Chlorocebus sabaeus GLUD1 – ELFV_dehydrog domain-containing protein

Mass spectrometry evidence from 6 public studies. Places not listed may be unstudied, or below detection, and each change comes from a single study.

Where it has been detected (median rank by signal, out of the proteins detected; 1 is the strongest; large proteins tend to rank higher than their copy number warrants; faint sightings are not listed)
  Vero E6 cells	rank 270 of 5100 (2 studies, 190 to 350)
  Vero E6 cells (Chlorocebus sabaeus with Severe acute respiratory syndrome coronavirus 2)	rank 260 of 4300 (5 studies, 150 to 260)
  COS-7 cells	rank 540 of 7900 (1 study)